Cricetulus griseus I79_000086, Bifunctional aminoacyl-tRNA synthetase [G3GRE1]

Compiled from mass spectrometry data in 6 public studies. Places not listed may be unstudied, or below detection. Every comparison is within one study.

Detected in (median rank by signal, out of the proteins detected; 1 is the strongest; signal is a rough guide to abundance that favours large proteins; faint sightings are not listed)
- CHO-K1 cells  #140 of 3000 (5 studies, 39 to 390)
- CHO-K1GS cells  #210 of 4700 (1 study)

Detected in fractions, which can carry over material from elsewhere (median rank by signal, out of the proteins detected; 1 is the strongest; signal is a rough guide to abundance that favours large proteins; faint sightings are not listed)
- CHO cells, subcellular fractions pooled  #230 of 4600 (1 study)